HSPD1 60 kDa chaperonin in Oryctolagus cuniculus

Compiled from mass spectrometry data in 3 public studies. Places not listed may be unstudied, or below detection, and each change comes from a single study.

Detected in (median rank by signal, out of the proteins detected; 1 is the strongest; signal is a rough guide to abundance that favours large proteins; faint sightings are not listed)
- heart left ventricle [rank 49 of 4300 (1 study)]
- liver [rank 350 of 1100 (1 study)]
- liver (Oryctolagus cuniculus with Rabbit haemorrhagic disease virus) [rank 440 of 1200 (1 study)]

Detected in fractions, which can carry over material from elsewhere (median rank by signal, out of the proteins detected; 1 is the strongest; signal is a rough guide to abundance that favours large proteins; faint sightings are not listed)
- brain, extracellular vesicles [rank 170 of 1600 (1 study)]